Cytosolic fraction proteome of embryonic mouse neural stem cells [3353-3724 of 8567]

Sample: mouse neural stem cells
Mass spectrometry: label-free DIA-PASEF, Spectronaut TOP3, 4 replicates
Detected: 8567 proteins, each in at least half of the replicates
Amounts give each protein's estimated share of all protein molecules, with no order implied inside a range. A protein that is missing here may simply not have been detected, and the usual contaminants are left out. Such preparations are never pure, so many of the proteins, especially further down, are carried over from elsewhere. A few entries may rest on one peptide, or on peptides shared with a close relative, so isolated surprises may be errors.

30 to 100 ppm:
gene,description,known_location
Aars2,"Alanine--tRNA ligase, mitochondrial",mitochondrion
Abcd3,ATP-binding cassette sub-family D member 3,peroxisome
Actr8,Actin-related protein 8,nucleus and chromosome
Adam10,Disintegrin and metalloproteinase domain-containing protein 10,cell membrane and Golgi
Adgrg1,Adhesion G-protein coupled receptor G1,cell membrane and secreted
Alkbh6,Probable RNA/DNA demethylase ALKBH6,cytoplasm and nucleus
Anapc11,Anaphase-promoting complex subunit 11,cytoplasm and nucleus
Anks1a,Ankyrin repeat and SAM domain-containing protein 1A,cytoplasm and cell projection
Ankzf1,tRNA endonuclease ANKZF1,cytoplasm
Appbp2,Amyloid protein-binding protein 2,nucleus and cytoplasm
Arb2a,Cotranscriptional regulator ARB2A,nucleus and cytoplasm
Arl6ip4,ADP-ribosylation factor-like protein 6-interacting protein 4,nucleus and nucleolus
Arl8a,ADP-ribosylation factor-like protein 8A,late endosome membrane and lysosome
Asah1,Acid ceramidase,lysosome and secreted
Ascc2,Activating signal cointegrator 1 complex subunit 2,nucleus
Asf1b,Histone chaperone ASF1B,nucleus and cytoplasm
Atg16l1,Autophagy-related protein 16-1,cytoplasm and preautophagosomal structure membrane
Atm,Serine-protein kinase ATM,nucleus and cytoplasmic vesicle
Bag3,BAG family molecular chaperone regulator 3,nucleus and cytoplasm
Bin1,Myc box-dependent-interacting protein 1,nucleus and cytoplasm
Borcs5,BLOC-1-related complex subunit 5,lysosome
Bphl,Serine hydrolase BPHL,mitochondrion
Bpnt2,"Golgi-resident adenosine 3',5'-bisphosphate 3'-phosphatase",Golgi
Cachd1,VWFA and cache domain-containing protein 1,membrane
Ccdc102a,Coiled-coil domain-containing protein 102A,
Ccdc112,Coiled-coil domain-containing protein 112,cytoplasm and cytoskeleton
Ccdc50,Coiled-coil domain-containing protein 50,cytoplasm
Ccnl2,Cyclin-L2,nucleus and nucleoplasm
Cd99,CD99 antigen,membrane
Cdc20,Cell division cycle protein 20 homolog,cytoplasm and cytoskeleton
Cdc27,Cell division cycle protein 27 homolog,nucleus and cytoplasm
Cdkn2aipnl,CDKN2AIP N-terminal-like protein,
Cfap418,Cilia- and flagella-associated protein 418,cytoplasm and photoreceptor inner segment
Chek2,Serine/threonine-protein kinase Chk2,nucleus and pml body
Chmp3,Charged multivesicular body protein 3,cytoplasm and cytosol
Chtf8,Chromosome transmission fidelity protein 8 homolog,nucleus
Coa3,"Cytochrome c oxidase assembly factor 3 homolog, mitochondrial",mitochondrion
Cog1,Conserved oligomeric Golgi complex subunit 1,Golgi
Cog7,Conserved oligomeric Golgi complex subunit 7,Golgi
Crocc,Rootletin,cytoplasm and cytoskeleton
Cstf3,Cleavage stimulation factor subunit 3,nucleus
Cyb5r4,Cytochrome b5 reductase 4,endoplasmic reticulum
Dapk3,Death-associated protein kinase 3,nucleus and pml body
Dcaf11,DDB1- and CUL4-associated factor 11,
Dnajb11,DnaJ homolog subfamily B member 11,endoplasmic reticulum
Dnajc17,DnaJ homolog subfamily C member 17,cytoplasm and nucleus
Dnal1,Dynein axonemal light chain 1,cytoplasm and cytoskeleton
Dpp8,Dipeptidyl peptidase 8,cytoplasm
Dxo,Decapping and exoribonuclease protein,nucleus
Eomes,Eomesodermin homolog,nucleus
Erlin2,Erlin-2,endoplasmic reticulum
Ethe1,"Persulfide dioxygenase ETHE1, mitochondrial",cytoplasm and nucleus
Fam118b,Protein FAM118B,nucleus and cajal body
Fam91a1,Protein FAM91A1,Golgi and cytoplasmic vesicle
Fbxl19,F-box/LRR-repeat protein 19,
Fnbp1,Formin-binding protein 1,cytoplasm and cytoskeleton
Fpgs,"Folylpolyglutamate synthase, mitochondrial",mitochondrion and cytoplasm
Frem2,FRAS1-related extracellular matrix protein 2,cell membrane
Fsip2,Fibrous sheath-interacting protein 2,
Gale,UDP-glucose 4-epimerase,
Gatd1,Glutamine amidotransferase-like class 1 domain-containing protein 1,secreted and early endosome
Gemin6,Gem-associated protein 6,nucleus and nucleoplasm
Gga3,ADP-ribosylation factor-binding protein GGA3,Golgi and endosome membrane
Glrx5,"Glutaredoxin-related protein 5, mitochondrial",mitochondrion
Gls,"Glutaminase kidney isoform, mitochondrial",mitochondrion and cytoplasm
Gmpr,GMP reductase 1,
Gnpda2,Glucosamine-6-phosphate deaminase 2,cytoplasm
Golph3,Golgi phosphoprotein 3,Golgi and mitochondrion
Gpd1,"Glycerol-3-phosphate dehydrogenase [NAD(+)], cytoplasmic",cytoplasm
Gtf3c2,General transcription factor 3C polypeptide 2,nucleus
H2ax,Histone H2AX,nucleus and chromosome
Haus1,HAUS augmin-like complex subunit 1,cytoplasm and cytoskeleton
Hint2,Adenosine 5'-monophosphoramidase HINT2,mitochondrion
Hlcs,Biotin--protein ligase,cytoplasm and mitochondrion
Htra2,"Serine protease HTRA2, mitochondrial",mitochondrion
Ift172,Intraflagellar transport protein 172 homolog,cell projection and cilium
Igfbp5,Insulin-like growth factor-binding protein 5,secreted and cytoplasm
Inpp1,Inositol polyphosphate 1-phosphatase,
Irf2bp2,Interferon regulatory factor 2-binding protein 2,cytoplasm and nucleus
Isy1,Pre-mRNA-splicing factor ISY1 homolog,nucleus
Jmjd7,Bifunctional peptidase and (3S)-lysyl hydroxylase Jmjd7,nucleus and cytoplasm
Kifbp,KIF-binding protein,cytoplasm and cytoskeleton
Lrpap1,Alpha-2-macroglobulin receptor-associated protein,rough endoplasmic reticulum lumen and endoplasmic reticulum
Lrrc42,Leucine-rich repeat-containing protein 42,
Lrrc8b,Volume-regulated anion channel subunit LRRC8B,cell membrane and endoplasmic reticulum
Mad1l1,Mitotic spindle assembly checkpoint protein MAD1,nucleus and chromosome
Map4k5,Mitogen-activated protein kinase kinase kinase kinase 5,cytoplasm
Mapk8ip1,C-Jun-amino-terminal kinase-interacting protein 1,cytoplasm and perinuclear region
Mapk9,Mitogen-activated protein kinase 9,cytoplasm and nucleus
Mpp2,MAGUK p55 subfamily member 2,cell projection and dendrite
Mrpl39,Large ribosomal subunit protein mL39,mitochondrion
Mrpl43,Large ribosomal subunit protein mL43,mitochondrion
Mrps23,Small ribosomal subunit protein mS23,mitochondrion
Mrps27,Small ribosomal subunit protein mS27,cytoplasm and mitochondrion
Mtco1,Cytochrome c oxidase subunit 1,mitochondrion
Mtnd4,NADH-ubiquinone oxidoreductase chain 4,mitochondrion
Mto1,"5-taurinomethyluridine-[tRNA] synthase subunit MTO1, mitochondrial",mitochondrion
Mydgf,Myeloid-derived growth factor,secreted and endoplasmic reticulum
N4bp1,NEDD4-binding protein 1,cytoplasm and cytosol
Nck2,Cytoplasmic protein NCK2,cytoplasm and endoplasmic reticulum
Ndufa3,NADH dehydrogenase [ubiquinone] 1 alpha subcomplex subunit 3,mitochondrion
Ndufa6,NADH dehydrogenase [ubiquinone] 1 alpha subcomplex subunit 6,mitochondrion
Ndufs5,NADH dehydrogenase [ubiquinone] iron-sulfur protein 5,mitochondrion
Nectin1,Nectin-1,cell membrane and cell junction
Nek7,Serine/threonine-protein kinase Nek7,nucleus and cytoplasm
Nipsnap3b,Protein NipSnap homolog 3B,cytoplasm and cytosol
Nol12,Nucleolar protein 12,nucleus and nucleolus
Nopchap1,NOP protein chaperone 1,nucleus
Npas2,Neuronal PAS domain-containing protein 2,nucleus
Nqo2,Ribosyldihydronicotinamide dehydrogenase [quinone],cytoplasm
Nsun5,28S rRNA (cytosine-C(5))-methyltransferase,nucleus and nucleolus
Nup155,Nuclear pore complex protein Nup155,nucleus and nuclear pore complex
Nup88,Nuclear pore complex protein Nup88,nucleus and nuclear pore complex
Ovca2,Esterase OVCA2,
Pc,"Pyruvate carboxylase, mitochondrial",mitochondrion
Pcca,"Propionyl-CoA carboxylase alpha chain, mitochondrial",mitochondrion
Pde4dip,Myomegalin,cytoplasm and cytoskeleton
Pde5a,"cGMP-specific 3',5'-cyclic phosphodiesterase",
Phkb,Phosphorylase b kinase regulatory subunit beta,cell membrane
Pir,Pirin,nucleus and cytoplasm
Pithd1,PITH domain-containing protein 1,cytoplasm
Plcl2,Inactive phospholipase C-like protein 2,cytoplasm
Polr1g,DNA-directed RNA polymerase I subunit RPA34,nucleus and nucleolus
Pop7,Ribonuclease P protein subunit p20,nucleus and nucleolus
Ppcs,Phosphopantothenate--cysteine ligase,
Ppfia3,Liprin-alpha-3,cytoplasm and cytoplasmic vesicle
Prpf40a,Pre-mRNA-processing factor 40 homolog A,nucleus
Ptrh2,"Peptidyl-tRNA hydrolase 2, mitochondrial",mitochondrion
Ptrhd1,Putative peptidyl-tRNA hydrolase PTRHD1,
Pyroxd1,Pyridine nucleotide-disulfide oxidoreductase domain-containing protein 1,nucleus and cytoplasm
Q9CYI0,Protein Njmu-R1,
Rabepk,Rab9 effector protein with kelch motifs,cytoplasm and endosome membrane
Rad1,Cell cycle checkpoint protein RAD1,nucleus
Rbmx,"RNA-binding motif protein, X chromosome",nucleus
Rfx3,Transcription factor RFX3,nucleus
Rgs12,Regulator of G-protein signaling 12,nucleus and cytoplasm
Rnf185,E3 ubiquitin-protein ligase RNF185,mitochondrion and endoplasmic reticulum
Rnf25,E3 ubiquitin-protein ligase RNF25,cytoplasm
Rpgr,X-linked retinitis pigmentosa GTPase regulator,Golgi and cytoplasm
Rpl7l1,Large ribosomal subunit protein uL30-like 1,
Rsrc2,Arginine/serine-rich coiled-coil protein 2,
Sall2,Sal-like protein 2,nucleus
Sap18,Histone deacetylase complex subunit SAP18,nucleus and cytoplasm
Sbno1,Protein strawberry notch homolog 1,nucleus
Scaf8,SR-related and CTD-associated factor 8,nucleus
Sec22b,Vesicle-trafficking protein SEC22b,endoplasmic reticulum and Golgi
Sephs2,"Selenide, water dikinase 2",
Sh3bgrl3,SH3 domain-binding glutamic acid-rich-like protein 3,cytoplasm and cytosol
Sinhcaf,SIN3-HDAC complex-associated factor,nucleus
Smarca2,SWI/SNF-related matrix-associated actin-dependent regulator of chromatin subfamily A member 2,nucleus
Sparc,SPARC,secreted and extracellular space
Spart,Spartin,cytoplasm and midbody
Spin1,Spindlin-1,nucleus and cytoplasm
Supv3l1,"ATP-dependent RNA helicase SUPV3L1, mitochondrial",nucleus and mitochondrion
Synrg,Synergin gamma,cytoplasm and cytosol
Taco1,Translational activator of cytochrome c oxidase 1,mitochondrion
Tars2,"Threonine--tRNA ligase, mitochondrial",mitochondrion
Tatdn1,Deoxyribonuclease TATDN1,nucleus
Tbc1d10b,TBC1 domain family member 10B,cytoplasm
Tbl1xr1,F-box-like/WD repeat-containing protein TBL1XR1,nucleus
Tbr1,T-box brain protein 1,nucleus
Tcf12,Transcription factor 12,nucleus
Tcof1,Treacle protein,nucleus and nucleolus
Thoc1,THO complex subunit 1,nucleus and nucleoplasm
Tmed9,Transmembrane emp24 domain-containing protein 9,endoplasmic reticulum and Golgi
Tmem186,Transmembrane protein 186,mitochondrion
Tnik,Traf2 and NCK-interacting protein kinase,nucleus and cytoplasm
Tomm20,Mitochondrial import receptor subunit TOM20 homolog,mitochondrion
Trafd1,TRAF-type zinc finger domain-containing protein 1,
Trappc13,Trafficking protein particle complex subunit 13,
Trim36,E3 ubiquitin-protein ligase Trim36,cytoplasm and cytoplasmic vesicle
Trim56,E3 ubiquitin-protein ligase TRIM56,cytoplasm
Tsen2,tRNA-splicing endonuclease subunit Sen2,nucleus and nucleolus
Tti1,TELO2-interacting protein 1 homolog,cytoplasm
Tut7,Terminal uridylyltransferase 7,cytoplasm
Ube2b,Ubiquitin-conjugating enzyme E2 B,cell membrane and nucleus
Uckl1,Uridine-cytidine kinase-like 1,cytoplasm and nucleus
Uros,Uroporphyrinogen-III synthase,cytoplasm and cytosol
Vangl2,Vang-like protein 2,cell membrane
Vps37b,Vacuolar protein sorting-associated protein 37B,late endosome membrane
Wac,WW domain-containing adapter protein with coiled-coil,nucleus
Wdr3,WD repeat-containing protein 3,nucleus and nucleolus
Wee1,Wee1-like protein kinase,nucleus
Wnk2,Serine/threonine-protein kinase WNK2,cytoplasm and cell membrane
Wtap,Pre-mRNA-splicing regulator WTAP,nucleus and nucleoplasm
Zer1,Protein zer-1 homolog,
Zfp184,Zinc finger protein 184,nucleus
Zfp292,Zinc finger protein 292,nucleus
Zmym2,Zinc finger MYM-type protein 2,nucleus
Znf609,Zinc finger protein 609,nucleus
Znf865,Zinc finger protein 865,nucleus
Zzef1,Zinc finger ZZ-type and EF-hand domain-containing protein 1,

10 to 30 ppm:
gene,protein_name,known_location
Aagab,Alpha- and gamma-adaptin-binding protein p34,cytoplasm and cytosol
Abcb7,"Iron-sulfur clusters transporter ABCB7, mitochondrial",mitochondrion
Afap1,Actin filament-associated protein 1,cytoplasm and cytoskeleton
Apba2,Amyloid-beta A4 precursor protein-binding family A member 2,
Aplf,Aprataxin and PNK-like factor,nucleus and chromosome
Arfgap1,ADP-ribosylation factor GTPase-activating protein 1,cytoplasm and Golgi
Arhgap12,Rho GTPase-activating protein 12,
Arhgap28,Rho GTPase-activating protein 28,
Atf1,Cyclic AMP-dependent transcription factor ATF-1,nucleus
Bcar1,Breast cancer anti-estrogen resistance protein 1,cell junction and focal adhesion
Bckdha,"2-oxoisovalerate dehydrogenase subunit alpha, mitochondrial",mitochondrion
Bckdhb,"2-oxoisovalerate dehydrogenase subunit beta, mitochondrial",mitochondrion
Bcl9l,B-cell CLL/lymphoma 9-like protein,nucleus
Brsk2,Serine/threonine-protein kinase BRSK2,cytoplasm and cytoskeleton
Camk1,Calcium/calmodulin-dependent protein kinase type 1,cytoplasm and nucleus
Cbll1,E3 ubiquitin-protein ligase Hakai,nucleus and nucleoplasm
Ccdc85c,Coiled-coil domain-containing protein 85C,cell junction and tight junction
Ccdc86,Coiled-coil domain-containing protein 86,nucleus and chromosome
Celsr2,Cadherin EGF LAG seven-pass G-type receptor 2,cell membrane
Cenpo,Centromere protein O,nucleus and chromosome
Cenpp,Centromere protein P,nucleus and chromosome
Cenpv,Centromere protein V,chromosome and centromere
Cep41,Centrosomal protein of 41 kDa,cytoplasm and cytoskeleton
Cep97,Centrosomal protein of 97 kDa,cytoplasm and cytoskeleton
Chmp7,Charged multivesicular body protein 7,cytoplasm and nucleus
Creb1,Cyclic AMP-responsive element-binding protein 1,nucleus
Ctsa,Lysosomal protective protein,lysosome
Ctsb,Cathepsin B,lysosome and melanosome
Cuedc2,CUE domain-containing protein 2,cytoplasm and nucleus
Custos,Protein CUSTOS,nucleus
Cybc1,Cytochrome b-245 chaperone 1,endoplasmic reticulum
Dapk1,Death-associated protein kinase 1,
Dcaf13,DDB1- and CUL4-associated factor 13,nucleus and nucleolus
Dhx8,ATP-dependent RNA helicase DHX8,nucleus
Diablo,Diablo IAP-binding mitochondrial protein,mitochondrion and cytoplasm
Drosha,Ribonuclease 3,nucleus and nucleolus
Dym,Dymeclin,cytoplasm and Golgi
Eed,Polycomb protein EED,nucleus and chromosome
Ep300,Histone acetyltransferase p300,cytoplasm and nucleus
Epn1,Epsin-1,cytoplasm and cell membrane
Epn2,Epsin-2,cytoplasm
Fam120c,Constitutive coactivator of PPAR-gamma-like protein 2,
Fam133b,Protein FAM133B,
Fcho2,F-BAR domain only protein 2,membrane and clathrin-coated pit
Fgfbp3,Fibroblast growth factor-binding protein 3,secreted
Fhip2a,FHF complex subunit HOOK interacting protein 2A,
Galk2,N-acetylgalactosamine kinase,
Galnt1,Polypeptide N-acetylgalactosaminyltransferase 1,Golgi and secreted
Gapdhs,"Glyceraldehyde-3-phosphate dehydrogenase, testis-specific",cytoplasm
Gcat,"2-amino-3-ketobutyrate coenzyme A ligase, mitochondrial",mitochondrion and nucleus
Gcsh,"Glycine cleavage system H protein, mitochondrial",mitochondrion
Gdap1l1,Ganglioside-induced differentiation-associated protein 1-like 1,
Gli3,Transcriptional activator GLI3,nucleus and cytoplasm
Gtf3c1,General transcription factor 3C polypeptide 1,nucleus
Hacd3,Very-long-chain (3R)-3-hydroxyacyl-CoA dehydratase 3,endoplasmic reticulum
Hars2,"Histidine--tRNA ligase, mitochondrial",mitochondrion
Hdac10,Polyamine deacetylase HDAC10,cytoplasm and nucleus
Hmgcl,"Hydroxymethylglutaryl-CoA lyase, mitochondrial",mitochondrion and peroxisome
Htt,Huntingtin,cytoplasm and nucleus
Ice2,Little elongation complex subunit 2,nucleus
Ier3ip1,Immediate early response 3-interacting protein 1,endoplasmic reticulum
Ift52,Intraflagellar transport protein 52 homolog,cell projection and cilium
Ift88,Intraflagellar transport protein 88 homolog,cytoplasm and cytoskeleton
Igsf8,Immunoglobulin superfamily member 8,cell membrane
Ilvbl,2-hydroxyacyl-CoA lyase 2,endoplasmic reticulum
Insrr,Insulin receptor-related protein,membrane
Ints14,Integrator complex subunit 14,nucleus
Ints5,Integrator complex subunit 5,nucleus and cytoplasm
Itpk1,Inositol-tetrakisphosphate 1-kinase,
Katnb1,Katanin p80 WD40 repeat-containing subunit B1,cytoplasm and cytoskeleton
Khdrbs3,"KH domain-containing, RNA-binding, signal transduction-associated protein 3",nucleus
Krr1,KRR1 small subunit processome component homolog,nucleus and nucleolus
Ldah,Lipid droplet-associated hydrolase,lipid droplet and endoplasmic reticulum
Lnpk,Endoplasmic reticulum junction formation protein lunapark,endoplasmic reticulum
Lrrc57,Leucine-rich repeat-containing protein 57,membrane
Lyrm4,LYR motif-containing protein 4,mitochondrion and nucleus
Map4k3,Mitogen-activated protein kinase kinase kinase kinase 3,
Mea1,Male-enhanced antigen 1,
Med11,Mediator of RNA polymerase II transcription subunit 11,nucleus
Med8,Mediator of RNA polymerase II transcription subunit 8,nucleus
Mest,Mesoderm-specific transcript protein,endoplasmic reticulum
Mettl14,N(6)-adenosine-methyltransferase non-catalytic subunit METTL14,nucleus
Mex3c,RNA-binding E3 ubiquitin-protein ligase MEX3C,nucleus and cytoplasm
Midn,Midnolin,nucleus and cytoplasm
Mindy3,Ubiquitin carboxyl-terminal hydrolase MINDY-3,nucleus
Mki67,Proliferation marker protein Ki-67,chromosome and nucleus
Mrpl11,Large ribosomal subunit protein uL11m,mitochondrion
Mrpl38,Large ribosomal subunit protein mL38,mitochondrion
Mrpl40,Large ribosomal subunit protein mL40,mitochondrion
Mrps18b,Small ribosomal subunit protein mS40,mitochondrion
Mrps33,Small ribosomal subunit protein mS33,mitochondrion
Mrps6,Small ribosomal subunit protein bS6m,mitochondrion
mt-Co3,Cytochrome c oxidase subunit 3,mitochondrion
Ncstn,Nicastrin,membrane and cytoplasmic vesicle membrane
Nde1,Nuclear distribution protein nudE homolog 1,cytoplasm and cytoskeleton
Ndufa7,NADH dehydrogenase [ubiquinone] 1 alpha subcomplex subunit 7,mitochondrion
Ndufab1,"Acyl carrier protein, mitochondrial",mitochondrion
Nepro,Nucleolus and neural progenitor protein,nucleus and nucleolus
Nfu1,"NFU1 iron-sulfur cluster scaffold homolog, mitochondrial",mitochondrion and cytoplasm
Niban2,Protein Niban 2,cytoplasm and cytosol
Nifk,MKI67 FHA domain-interacting nucleolar phosphoprotein,nucleus and nucleolus
Nipsnap2,Protein NipSnap homolog 2,mitochondrion and cytoplasm
Nkiras2,NF-kappa-B inhibitor-interacting Ras-like protein 2,cytoplasm
Nmd3,60S ribosomal export protein NMD3,cytoplasm and nucleus
Noc4l,Nucleolar complex protein 4 homolog,nucleus and nucleolus
Nras,GTPase NRas,cell membrane and Golgi
Pald1,Paladin,cytoplasm and cytosol
Pcbp3,Poly(rC)-binding protein 3,cytoplasm
Pdzd11,PDZ domain-containing protein 11,cytoplasm and cell junction
Pex7,Peroxisomal targeting signal 2 receptor,cytoplasm and cytosol
Pi4ka,Phosphatidylinositol 4-kinase alpha,cytoplasm and cell membrane
Pnpt1,"Polyribonucleotide nucleotidyltransferase 1, mitochondrial",cytoplasm and mitochondrion
Polr3b,DNA-directed RNA polymerase III subunit RPC2,nucleus and cytoplasm
Polr3h,DNA-directed RNA polymerase III subunit RPC8,nucleus
Ptgr1,Prostaglandin reductase 1,cytoplasm
Pum3,Pumilio homolog 3,nucleus and nucleolus
Pura,Transcriptional activator protein Pur-alpha,nucleus
Q3UE31,Uncharacterized protein KIAA0930 homolog,
Q8VCE4,Uncharacterized protein C9orf40 homolog,
Q9CRW3,UPF0538 protein C2orf76 homolog,
Q9CWU4,UPF0690 protein C1orf52 homolog,
Rab23,Ras-related protein Rab-23,cell membrane and cytoplasm
Rab3gap2,Rab3 GTPase-activating protein non-catalytic subunit,cytoplasm and endoplasmic reticulum
Rabac1,Prenylated Rab acceptor protein 1,cell membrane and cytoplasm
Rabgef1,Rab5 GDP/GTP exchange factor,cytoplasm and early endosome
Rad21,Double-strand-break repair protein rad21 homolog,nucleus and chromosome
Ranbp17,Ran-binding protein 17,cytoplasm and nucleus
Rangrf,Ran guanine nucleotide release factor,nucleus and cytoplasm
Rars2,"Probable arginine--tRNA ligase, mitochondrial",mitochondrion
Rbis,Ribosomal biogenesis factor,nucleus and nucleolus
Rbm28,RNA-binding protein 28,nucleus and nucleolus
Recql,ATP-dependent DNA helicase Q1,nucleus
Rhpn2,Rhophilin-2,cytoplasm and perinuclear region
Riok1,Serine/threonine-protein kinase RIO1,cytoplasm and cytosol
Rnf14,E3 ubiquitin-protein ligase RNF14,cytoplasm and nucleus
Rps6ka1,Ribosomal protein S6 kinase alpha-1,nucleus and cytoplasm
Rsl24d1,Probable ribosome biogenesis protein RLP24,nucleus and nucleolus
S100a6,Protein S100-A6,nucleus and cytoplasm
Sdhd,"Succinate dehydrogenase [ubiquinone] cytochrome b small subunit, mitochondrial",mitochondrion
Setd2,Histone-lysine N-methyltransferase SETD2,nucleus and chromosome
Sike1,Suppressor of IKBKE 1,cytoplasm
Slc12a2,Solute carrier family 12 member 2,basolateral cell membrane
Smg9,Nonsense-mediated mRNA decay factor SMG9,
Snap23,Synaptosomal-associated protein 23,cell membrane and synapse
Ssbp2,Single-stranded DNA-binding protein 2,nucleus
Stox2,Storkhead-box protein 2,
Syp,Synaptophysin,cytoplasmic vesicle and secretory vesicle
Szrd1,SUZ RNA-binding domain-containing,
Taf7,Transcription initiation factor TFIID subunit 7,nucleus
Tcaf2,TRPM8 channel-associated factor 2,cell membrane
Thoc5,THO complex subunit 5 homolog,nucleus and cytoplasm
Timm8b,Mitochondrial import inner membrane translocase subunit Tim8 B,mitochondrion
Tmem11,"Transmembrane protein 11, mitochondrial",mitochondrion
Tmem14c,Transmembrane protein 14C,mitochondrion
Tnfaip8,Tumor necrosis factor alpha-induced protein 8,cytoplasm
Tomm6,Mitochondrial import receptor subunit TOM6 homolog,mitochondrion
Top2b,DNA topoisomerase 2-beta,nucleus and nucleolus
Tpm2,Tropomyosin beta chain,cytoplasm and cytoskeleton
Traf6,TNF receptor-associated factor 6,cytoplasm and cell cortex
Trappc1,Trafficking protein particle complex subunit 1,Golgi and endoplasmic reticulum
Trim11,E3 ubiquitin-protein ligase TRIM11,cytoplasm and nucleus
Trim44,Tripartite motif-containing protein 44,
Trip6,Thyroid receptor-interacting protein 6,cytoplasm and cytoskeleton
Tspan3,Tetraspanin-3,membrane
Ttc33,Tetratricopeptide repeat protein 33,
Tti2,TELO2-interacting protein 2,
Uqcc4,Ubiquinol-cytochrome c reductase complex assembly factor 4,mitochondrion
Wasf2,Actin-binding protein WASF2,cytoplasm and cytoskeleton
Washc5,WASH complex subunit 5,cytoplasm and cytosol
Wdr73,Integrator complex assembly factor WDR73,cytoplasm and cytoskeleton
Wdr90,WD repeat-containing protein 90,cytoplasm and cytoskeleton
Wnt8b,Protein Wnt-8b,secreted and extracellular space
Xirp2,Xin actin-binding repeat-containing protein 2,cell junction
Yme1l1,ATP-dependent zinc metalloprotease YME1L1,mitochondrion
Zc3h13,Zinc finger CCCH domain-containing protein 13,nucleus and nucleoplasm
Zcchc10,Zinc finger CCHC domain-containing protein 10,
Zfand3,AN1-type zinc finger protein 3,
Zfyve19,Abscission/NoCut checkpoint regulator,cytoplasm and cytoskeleton
Zfyve26,Zinc finger FYVE domain-containing protein 26,cytoplasm and cytoskeleton
Zmym4,Zinc finger MYM-type protein 4,